## PRDX3 (Thioredoxin domain-containing protein) in Cavia porcellus [A0A286XCF9]

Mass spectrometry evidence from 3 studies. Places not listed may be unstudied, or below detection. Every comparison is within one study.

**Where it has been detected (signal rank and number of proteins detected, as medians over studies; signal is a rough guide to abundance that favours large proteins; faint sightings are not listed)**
  cochlea | rank 300 of 1300 (1 study)
  retina | rank 1300 of 6600 (1 study)
  choroid | rank 1400 of 6700 (1 study)
  sclera | rank 1500 of 6100 (1 study)

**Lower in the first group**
  left ventricle free wall of guinea pig hearts; aortic constriction plus isoproterenol heart failure vs sham control: 1.3× (n=4)